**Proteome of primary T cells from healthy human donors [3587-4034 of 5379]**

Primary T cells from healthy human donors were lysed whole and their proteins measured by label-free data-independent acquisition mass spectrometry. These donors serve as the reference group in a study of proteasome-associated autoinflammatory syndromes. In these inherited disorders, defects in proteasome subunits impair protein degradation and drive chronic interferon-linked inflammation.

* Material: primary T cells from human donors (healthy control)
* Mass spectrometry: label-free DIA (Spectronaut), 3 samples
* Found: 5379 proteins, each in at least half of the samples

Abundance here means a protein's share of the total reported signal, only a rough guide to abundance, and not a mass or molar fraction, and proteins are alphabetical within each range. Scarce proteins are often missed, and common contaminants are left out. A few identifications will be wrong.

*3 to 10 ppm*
gene_name	name
AAGAB	Alpha- and gamma-adaptin-binding protein p34
AAMP	Angio-associated migratory cell protein
AAR2	Protein AAR2 homolog
AARSD1	Alanyl-tRNA editing protein Aarsd1
ABAT	4-aminobutyrate aminotransferase, mitochondrial
ABCB10	ATP-binding cassette sub-family B member 10, mitochondrial
ABCD3	ATP-binding cassette sub-family D member 3
ACBD5	Acyl-CoA-binding domain-containing protein 5
ACSL1	Long-chain-fatty-acid--CoA ligase 1
AGFG2	Arf-GAP domain and FG repeat-containing protein 2
AKAP11	A-kinase anchor protein 11
AKAP8L	A-kinase anchor protein 8-like
AKAP9	A-kinase anchor protein 9
ALDH1B1	Aldehyde dehydrogenase X, mitochondrial
ALG6	Dolichyl pyrophosphate Man9GlcNAc2 alpha-1,3-glucosyltransferase
AMDHD2	N-acetylglucosamine-6-phosphate deacetylase
ANAPC10	Anaphase-promoting complex subunit 10
ANKZF1	tRNA endonuclease ANKZF1
ANO6	Anoctamin-6
APBA3	Amyloid-beta A4 precursor protein-binding family A member 3
APOBEC3C	DNA dC->dU-editing enzyme APOBEC-3C
APOOL	MICOS complex subunit MIC27
ARB2A	Cotranscriptional regulator ARB2A
ARFGEF2	Brefeldin A-inhibited guanine nucleotide-exchange protein 2
ARFIP1	Arfaptin-1
ARHGAP27	Rho GTPase-activating protein 27
ARHGEF18	Rho guanine nucleotide exchange factor 18
ARID3B	AT-rich interactive domain-containing protein 3B
ARID4B	AT-rich interactive domain-containing protein 4B
ARIH2	E3 ubiquitin-protein ligase ARIH2
ARMH3	Armadillo-like helical domain-containing protein 3
ATG4B	Cysteine protease ATG4B
ATRX	Transcriptional regulator ATRX
BABAM1	BRISC and BRCA1-A complex member 1
BAG1	BAG family molecular chaperone regulator 1
BANP	Protein BANP
BAZ2A	Bromodomain adjacent to zinc finger domain protein 2A
BCAT1	Branched-chain-amino-acid aminotransferase, cytosolic
BCS1L	Mitochondrial chaperone BCS1
BECN1	Beclin-1
BIRC6	Dual E2 ubiquitin-conjugating enzyme/E3 ubiquitin-protein ligase BIRC6
BLOC1S3	Biogenesis of lysosome-related organelles complex 1 subunit 3
BOD1L1	Biorientation of chromosomes in cell division protein 1-like 1
BOLA1	BolA-like protein 1
BORCS5	BLOC-1-related complex subunit 5
BRCC3	Lys-63-specific deubiquitinase BRCC36
BRD1	Bromodomain-containing protein 1
BRMS1	Breast cancer metastasis-suppressor 1
BUD23	18S rRNA (guanine-N(7))-methyltransferase
C16orf54	Transmembrane protein C16orf54
C1GALT1	Glycoprotein-N-acetylgalactosamine 3-beta-galactosyltransferase 1
C1GALT1C1	C1GALT1-specific chaperone 1
CAPN7	Calpain-7
CBLB	E3 ubiquitin-protein ligase CBL-B
CCDC51	Mitochondrial potassium channel
CCDC59	Thyroid transcription factor 1-associated protein 26
CCNB1	G2/mitotic-specific cyclin-B1
CCP110	Centriolar coiled-coil protein of 110 kDa
CD226	CD226 antigen
CDC26	Anaphase-promoting complex subunit CDC26
CDCA8	Borealin
CDK12	Cyclin-dependent kinase 12
CDK13	Cyclin-dependent kinase 13
CDKAL1	Threonylcarbamoyladenosine tRNA methylthiotransferase
CENPB	Major centromere autoantigen B
CEP250	Centrosome-associated protein CEP250
CFAP298	Cilia- and flagella-associated protein 298
CFAP36	Cilia- and flagella-associated protein 36
CHTOP	Chromatin target of PRMT1 protein
CKS2	Cyclin-dependent kinases regulatory subunit 2
CLCN7	H(+)/Cl(-) exchange transporter 7
CLEC2B	C-type lectin domain family 2 member B
CLPTM1L	Lipid scramblase CLPTM1L
CNNM3	Metal transporter CNNM3
CNOT11	CCR4-NOT transcription complex subunit 11
CNOT7	CCR4-NOT transcription complex subunit 7
CNPY4	Protein canopy homolog 4
CNTRL	Centriolin
COA7	Cytochrome c oxidase assembly factor 7
COG3	Conserved oligomeric Golgi complex subunit 3
COG5	Conserved oligomeric Golgi complex subunit 5
COG6	Conserved oligomeric Golgi complex subunit 6
COIL	Coilin
COMMD3	COMM domain-containing protein 3
COQ8A	Atypical kinase COQ8A, mitochondrial
CORO2A	Coronin-2A
CREBBP	CREB-binding protein
CSTF2T	Cleavage stimulation factor subunit 2 tau variant
CWC27	Spliceosome-associated protein CWC27 homolog
CXCR4	C-X-C chemokine receptor type 4
CYTIP	Cytohesin-interacting protein
DAPP1	Dual adapter for phosphotyrosine and 3-phosphotyrosine and 3-phosphoinositide
DCAF8	DDB1- and CUL4-associated factor 8
DCAKD	Dephospho-CoA kinase domain-containing protein
DCP1A	mRNA-decapping enzyme 1A
DDX20	Probable ATP-dependent RNA helicase DDX20
DDX52	Probable ATP-dependent RNA helicase DDX52
DHX36	ATP-dependent DNA/RNA helicase DHX36
DLG3	Disks large homolog 3
DMAC2L	ATP synthase subunit s, mitochondrial
DNAAF10	Dynein axonemal assembly factor 10
DNAJB2	DnaJ homolog subfamily B member 2
DNAJC10	DnaJ homolog subfamily C member 10
DSN1	Kinetochore-associated protein DSN1 homolog
DUSP12	Dual specificity protein phosphatase 12
DUSP23	Dual specificity protein phosphatase 23
EDC3	Enhancer of mRNA-decapping protein 3
EHMT2	Histone-lysine N-methyltransferase EHMT2
EIF2B5	Translation initiation factor eIF2B subunit epsilon
EIF2D	Eukaryotic translation initiation factor 2D
ELL	RNA polymerase II elongation factor ELL
ELP5	Elongator complex protein 5
EMSY	BRCA2-interacting transcriptional repressor EMSY
ENPP4	Bis(5'-adenosyl)-triphosphatase ENPP4
EOGT	EGF domain-specific O-linked N-acetylglucosamine transferase
EPB41L2	Band 4.1-like protein 2
ERGIC2	Endoplasmic reticulum-Golgi intermediate compartment protein 2
EXOSC3	Exosome complex component RRP40
EXOSC4	Exosome complex component RRP41
EXOSC7	Exosome complex component RRP42
FASTKD2	FAST kinase domain-containing protein 2, mitochondrial
FBXO3	F-box only protein 3
FBXW11	F-box/WD repeat-containing protein 11
FHL1	Four and a half LIM domains protein 1
FIBP	Acidic fibroblast growth factor intracellular-binding protein
GADD45GIP1	Large ribosomal subunit protein mL64
GALE	UDP-glucose 4-epimerase
GATA3	Trans-acting T-cell-specific transcription factor GATA-3
GCC2	GRIP and coiled-coil domain-containing protein 2
GCH1	GTP cyclohydrolase 1
GGA3	ADP-ribosylation factor-binding protein GGA3
GID8	Glucose-induced degradation protein 8 homolog
GIMAP8	GTPase IMAP family member 8
GINS1	DNA replication complex GINS protein PSF1
GMEB1	Glucocorticoid modulatory element-binding protein 1
GNA15	Guanine nucleotide-binding protein subunit alpha-15
GNAQ	Guanine nucleotide-binding protein G(q) subunit alpha
GNL2	Nucleolar GTP-binding protein 2
GNPNAT1	Glucosamine 6-phosphate N-acetyltransferase
GOLT1B	Vesicle transport protein GOT1B
GPR108	Protein GPR108
GPR15	G-protein coupled receptor 15
GRAP	GRB2-related adapter protein
GSN	Gelsolin
GTF3C1	General transcription factor 3C polypeptide 1
GTF3C4	General transcription factor 3C polypeptide 4
H6PD	GDH/6PGL endoplasmic bifunctional protein
HARS2	Histidine--tRNA ligase, mitochondrial
HDAC4	Histone deacetylase 4
HDAC7	Histone deacetylase 7
HEATR6	HEAT repeat-containing protein 6
HELZ	Probable helicase with zinc finger domain
HELZ2	3'-5' exoribonuclease HELZ2
HERC2	E3 ubiquitin-protein ligase HERC2
HLA-DMB	HLA class II histocompatibility antigen, DM beta chain
HMG20A	High mobility group protein 20A
HSD17B11	Estradiol 17-beta-dehydrogenase 11
HTT	Huntingtin
IDH3G	Isocitrate dehydrogenase [NAD] subunit gamma, mitochondrial
IDS	Iduronate 2-sulfatase
IFIT1	Antiviral innate immune response effector IFIT1
IFT27	Intraflagellar transport protein 27 homolog
IGSF8	Immunoglobulin superfamily member 8
IKBKE	Inhibitor of nuclear factor kappa-B kinase subunit epsilon
IMP3	U3 small nucleolar ribonucleoprotein protein IMP3
IMP4	U3 small nucleolar ribonucleoprotein protein IMP4
INPP4B	Inositol polyphosphate 4-phosphatase type II
INPP5K	Inositol polyphosphate 5-phosphatase K
INTS11	Integrator complex subunit 11
INTS14	Integrator complex subunit 14
INTS5	Integrator complex subunit 5
INTS6	Integrator complex subunit 6
IQSEC1	IQ motif and SEC7 domain-containing protein 1
IRAK1	Interleukin-1 receptor-associated kinase 1
IRF2	Interferon regulatory factor 2
IRF2BP1	Interferon regulatory factor 2-binding protein 1
IRF9	Interferon regulatory factor 9
ISCA1	Iron-sulfur cluster assembly 1 homolog, mitochondrial
ISYNA1	Inositol-3-phosphate synthase 1
ITGA2	Integrin alpha-2
ITPR2	Inositol 1,4,5-trisphosphate-gated calcium channel ITPR2
JAGN1	Protein jagunal homolog 1
JAKMIP1	Janus kinase and microtubule-interacting protein 1
KCMF1	E3 ubiquitin-protein ligase KCMF1
KDM5A	Lysine-specific demethylase 5A
KIF21B	Kinesin-like protein KIF21B
KIF23	Kinesin-like protein KIF23
KIF27	Kinesin-like protein KIF27
KNTC1	Kinetochore-associated protein 1
LAPTM5	Lysosomal-associated transmembrane protein 5
LAT2	Linker for activation of T-cells family member 2
LEMD3	Inner nuclear membrane protein Man1
LGALS3BP	Galectin-3-binding protein
LIMD1	LIM domain-containing protein 1
LIMS1	LIM and senescent cell antigen-like-containing domain protein 1
LLPH	Protein LLP homolog
LMAN2L	VIP36-like protein
LPCAT1	Lysophosphatidylcholine acyltransferase 1
LRRC57	Leucine-rich repeat-containing protein 57
LRSAM1	E3 ubiquitin-protein ligase LRSAM1
LRWD1	Leucine-rich repeat and WD repeat-containing protein 1
LSS	Lanosterol synthase
LTN1	E3 ubiquitin-protein ligase listerin
LXN	Latexin
LY75	Lymphocyte antigen 75
MAD2L1BP	MAD2L1-binding protein
MAN2A1	Alpha-mannosidase 2
MAN2B2	Epididymis-specific alpha-mannosidase
MAPRE2	Microtubule-associated protein RP/EB family member 2
MAX	Protein max
MCTS1	Malignant T-cell-amplified sequence 1
MED1	Mediator of RNA polymerase II transcription subunit 1
MED17	Mediator of RNA polymerase II transcription subunit 17
MED20	Mediator of RNA polymerase II transcription subunit 20
MEN1	Menin
METTL13	eEF1A lysine and N-terminal methyltransferase
METTL26	Methyltransferase-like 26
MFN2	Mitofusin-2
MFSD10	Major facilitator superfamily domain-containing protein 10
MICALL1	MICAL-like protein 1
MIF4GD	MIF4G domain-containing protein
MITD1	MIT domain-containing protein 1
MLKL	Mixed lineage kinase domain-like protein
MNAT1	CDK-activating kinase assembly factor MAT1
MORF4L1	Mortality factor 4-like protein 1
MPHOSPH8	M-phase phosphoprotein 8
MPLKIP	M-phase-specific PLK1-interacting protein
MPRIP	Myosin phosphatase Rho-interacting protein
MRGBP	MRG/MORF4L-binding protein
MRPL16	Large ribosomal subunit protein uL16m
MRPL18	Large ribosomal subunit protein uL18m
MRPL20	Large ribosomal subunit protein bL20m
MRPL21	Large ribosomal subunit protein bL21m
MRPL44	Large ribosomal subunit protein mL44
MRPS21	Small ribosomal subunit protein bS21m
MRPS34	Small ribosomal subunit protein mS34
MRPS9	Small ribosomal subunit protein uS9m
MSMO1	Methylsterol monooxygenase 1
MSTO1	Protein misato homolog 1
MT-ND5	NADH-ubiquinone oxidoreductase chain 5
MTA1	Metastasis-associated protein MTA1
MTCH1	Mitochondrial carrier homolog 1
MVK	Mevalonate kinase
MYL3	Myosin light chain 3
NAA25	N-alpha-acetyltransferase 25, NatB auxiliary subunit
NARS2	Asparaginyl-tRNA synthetase
NAT1	Arylamine N-acetyltransferase 1
NCALD	Neurocalcin-delta
NCF2	Neutrophil cytosol factor 2
NCOA3	Nuclear receptor coactivator 3
NECAP1	Adaptin ear-binding coat-associated protein 1
NEDD1	Protein NEDD1
NEK7	Serine/threonine-protein kinase Nek7
NF2	Merlin
NHLRC3	NHL repeat-containing protein 3
NIPBL	Nipped-B-like protein
NME7	Nucleoside diphosphate kinase homolog 7
NOL12	Nucleolar protein 12
NOP10	H/ACA ribonucleoprotein complex subunit 3
NOP9	Nucleolar protein 9
NQO2	Ribosyldihydronicotinamide dehydrogenase [quinone]
NRBF2	Nuclear receptor-binding factor 2
NSL1	Kinetochore-associated protein NSL1 homolog
NSMCE3	Non-structural maintenance of chromosomes element 3 homolog
NSRP1	Nuclear speckle splicing regulatory protein 1
NTMT1	N-terminal Xaa-Pro-Lys N-methyltransferase 1
NUBP2	Cytosolic Fe-S cluster assembly factor NUBP2
NUDT16L1	Tudor-interacting repair regulator protein
NUDT4	Diphosphoinositol polyphosphate phosphohydrolase 2
NUP43	Nucleoporin Nup43
OAS1	2'-5'-oligoadenylate synthase 1
ORC5	Origin recognition complex subunit 5
OSBPL11	Oxysterol-binding protein-related protein 11
OTUD4	OTU domain-containing protein 4
PALM2AKAP2	PALM2-AKAP2 fusion protein
PAXBP1	PAX3- and PAX7-binding protein 1
PCM1	Pericentriolar material 1 protein
PDE3B	cGMP-inhibited 3',5'-cyclic phosphodiesterase 3B
PDIA5	Protein disulfide-isomerase A5
PDK3	[Pyruvate dehydrogenase (acetyl-transferring)] kinase isozyme 3, mitochondrial
PDLIM7	PDZ and LIM domain protein 7
PDPR	Pyruvate dehydrogenase phosphatase regulatory subunit, mitochondrial
PECR	Peroxisomal trans-2-enoyl-CoA reductase
PEX5L	PEX5-related protein
PFKFB3	6-phosphofructo-2-kinase/fructose-2,6-bisphosphatase 3
PHF19	PHD finger protein 19
PHF3	PHD finger protein 3
PHF8	Histone lysine demethylase PHF8
PHKA2	Phosphorylase b kinase regulatory subunit alpha, liver isoform
PI16	Peptidase inhibitor 16
PI4KA	Phosphatidylinositol 4-kinase alpha
PIK3CG	Phosphatidylinositol 4,5-bisphosphate 3-kinase catalytic subunit gamma isoform
PIR	Pirin
PLBD2	Putative phospholipase B-like 2
PLIN3	Perilipin-3
PLK1	Serine/threonine-protein kinase PLK1
PMS2	Mismatch repair endonuclease PMS2
POFUT1	GDP-fucose protein O-fucosyltransferase 1
POGLUT1	Protein O-glucosyltransferase 1
POLA2	DNA polymerase alpha subunit B
POLDIP2	Polymerase delta-interacting protein 2
POLR1C	DNA-directed RNA polymerases I and III subunit RPAC1
POLR1E	DNA-directed RNA polymerase I subunit RPA49
POLR2M	DNA-directed RNA polymerase II subunit GRINL1A, isoforms 4/5
POT1	Protection of telomeres protein 1
POU2F1	POU domain, class 2, transcription factor 1
PPIG	Peptidyl-prolyl cis-trans isomerase G
PPP1R12C	Protein phosphatase 1 regulatory subunit 12C
PRCC	Proline-rich protein PRCC
PRG2	Bone marrow proteoglycan
PRKCD	Protein kinase C delta type
PRKRIP1	PRKR-interacting protein 1
PRKX	cAMP-dependent protein kinase catalytic subunit PRKX
PRORP	Mitochondrial ribonuclease P catalytic subunit
PRUNE1	Exopolyphosphatase PRUNE1
PSAP	Prosaposin
PSEN1	Presenilin-1
PSMG2	Proteasome assembly chaperone 2
PTGES2	Prostaglandin E synthase 2
PTPN22	Tyrosine-protein phosphatase non-receptor type 22
PTPN9	Tyrosine-protein phosphatase non-receptor type 9
PWP2	Periodic tryptophan protein 2 homolog
PYCR1	Pyrroline-5-carboxylate reductase 1, mitochondrial
PYROXD1	Pyridine nucleotide-disulfide oxidoreductase domain-containing protein 1
QDPR	Dihydropteridine reductase
RAB3GAP1	Rab3 GTPase-activating protein catalytic subunit
RABEP1	Rab GTPase-binding effector protein 1
RACGAP1	Rac GTPase-activating protein 1
RAD1	Cell cycle checkpoint protein RAD1
RAD18	E3 ubiquitin-protein ligase RAD18
RBM6	RNA-binding protein 6
RCL1	RNA 3'-terminal phosphate cyclase-like protein
REL	Proto-oncogene c-Rel
RETSAT	All-trans-retinol 13,14-reductase
RING1	E3 ubiquitin-protein ligase RING1
RIOK2	Serine/threonine-protein kinase RIO2
RIOX1	Ribosomal oxygenase 1
RNF113A	E3 ubiquitin-protein ligase RNF113A
RNF114	E3 ubiquitin-protein ligase RNF114
RNF123	E3 ubiquitin-protein ligase RNF123
RNF214	RING finger protein 214
RPL22L1	Ribosomal protein eL22-like
RPS6KA4	Ribosomal protein S6 kinase alpha-4
RPUSD2	Pseudouridylate synthase RPUSD2
RRM2B	Ribonucleoside-diphosphate reductase subunit M2 B
RRP7A	Ribosomal RNA-processing protein 7 homolog A
RRP8	Ribosomal RNA-processing protein 8
SAMD9L	Sterile alpha motif domain-containing protein 9-like
SCAF1	Splicing factor, arginine/serine-rich 19
SCLY	Selenocysteine lyase
SDC4	Syndecan-4
SEL1L	Protein sel-1 homolog 1
SFT2D3	Vesicle transport protein SFT2C
SGPL1	Sphingosine-1-phosphate lyase 1
SGPP1	Sphingosine-1-phosphate phosphatase 1
SH2D3C	SH2 domain-containing protein 3C
SHKBP1	SH3KBP1-binding protein 1
SLC25A30	Kidney mitochondrial carrier protein 1
SLC25A46	Mitochondrial outer membrane protein SLC25A46
SLC33A1	Acetyl-coenzyme A transporter 1
SLC35A4	SLC35A4 upstream open reading frame protein
SLC35E1	Solute carrier family 35 member E1
SLC4A7	Sodium bicarbonate cotransporter 3
SLU7	Pre-mRNA-splicing factor SLU7
SMG8	Nonsense-mediated mRNA decay factor SMG8
SMPD4	Sphingomyelin phosphodiesterase 4
SNIP1	Smad nuclear-interacting protein 1
SNX9	Sorting nexin-9
SP1	Transcription factor Sp1
SP3	Transcription factor Sp3
SPNS1	Protein spinster homolog 1
SRCAP	Helicase SRCAP
STAG1	Cohesin subunit SA-1
STAM2	Signal transducing adapter molecule 2
STARD7	StAR-related lipid transfer protein 7, mitochondrial
STIM2	Stromal interaction molecule 2
STX12	Syntaxin-12
STX17	Syntaxin-17
SUGP2	SURP and G-patch domain-containing protein 2
SURF6	Surfeit locus protein 6
SUV39H1	Histone-lysine N-methyltransferase SUV39H1
SUZ12	Polycomb protein SUZ12
SWAP70	Switch-associated protein 70
TACO1	Translational activator of cytochrome c oxidase 1
TAF6	Transcription initiation factor TFIID subunit 6
TARS2	Threonine--tRNA ligase, mitochondrial
TBC1D13	TBC1 domain family member 13
TBC1D23	TBC1 domain family member 23
TBC1D9B	TBC1 domain family member 9B
THG1L	Probable tRNA(His) guanylyltransferase
TIMM21	Mitochondrial import inner membrane translocase subunit Tim21
TIMMDC1	Complex I assembly factor TIMMDC1, mitochondrial
TINF2	TERF1-interacting nuclear factor 2
TJAP1	Tight junction-associated protein 1
TLE5	TLE family member 5
TMED1	Transmembrane emp24 domain-containing protein 1
TMED8	Protein TMED8
TMSB10	Thymosin beta-10
TMUB1	Transmembrane and ubiquitin-like domain-containing protein 1
TOLLIP	Toll-interacting protein
TOR1AIP2	Torsin-1A-interacting protein 2
TPST2	Protein-tyrosine sulfotransferase 2
TRAFD1	TRAF-type zinc finger domain-containing protein 1
TRAPPC1	Trafficking protein particle complex subunit 1
TRAPPC9	Trafficking protein particle complex subunit 9
TRIM14	Tripartite motif-containing protein 14
TRIM26	Tripartite motif-containing protein 26
TRMT6	tRNA (adenine(58)-N(1))-methyltransferase non-catalytic subunit TRM6
TRRAP	Transformation/transcription domain-associated protein
TSEN15	tRNA-splicing endonuclease subunit Sen15
TSSC4	U5 small nuclear ribonucleoprotein TSSC4
TXN2	Thioredoxin, mitochondrial
UAP1L1	UDP-N-acetylhexosamine pyrophosphorylase-like protein 1
UBE2G1	Ubiquitin-conjugating enzyme E2 G1
UBE4B	Ubiquitin conjugation factor E4 B
UBQLN2	Ubiquilin-2
UBQLN4	Ubiquilin-4
UNK	RING finger protein unkempt homolog
UPRT	Uracil phosphoribosyltransferase homolog
URB2	Unhealthy ribosome biogenesis protein 2 homolog
USP3	Ubiquitin carboxyl-terminal hydrolase 3
USP36	Ubiquitin carboxyl-terminal hydrolase 36
UTP18	U3 small nucleolar RNA-associated protein 18 homolog
UTP23	rRNA-processing protein UTP23 homolog
UTP25	U3 small nucleolar RNA-associated protein 25 homolog
VIRMA	Protein virilizer homolog
VKORC1L1	Vitamin K epoxide reductase complex subunit 1-like protein 1
VMA22	Vacuolar ATPase assembly protein VMA22
VPS18	Vacuolar protein sorting-associated protein 18 homolog
VPS35L	VPS35 endosomal protein-sorting factor-like
VPS37B	Vacuolar protein sorting-associated protein 37B
VPS39	Vam6/Vps39-like protein
VPS41	Vacuolar protein sorting-associated protein 41 homolog
VPS52	Vacuolar protein sorting-associated protein 52 homolog
VPS53	Vacuolar protein sorting-associated protein 53 homolog
VWA8	von Willebrand factor A domain-containing protein 8
WAC	WW domain-containing adapter protein with coiled-coil
WDR70	WD repeat-containing protein 70
WDR75	WD repeat-containing protein 75
WDR76	WD repeat-containing protein 76
YARS2	Tyrosine--tRNA ligase, mitochondrial
YTHDC2	3'-5' RNA helicase YTHDC2
YTHDF1	YTH domain-containing family protein 1
ZBP1	Z-DNA-binding protein 1
ZC3H7A	Zinc finger CCCH domain-containing protein 7A
ZNF346	Zinc finger protein 346
ZNF622	Cytoplasmic 60S subunit biogenesis factor ZNF622
ZNFX1	NFX1-type zinc finger-containing protein 1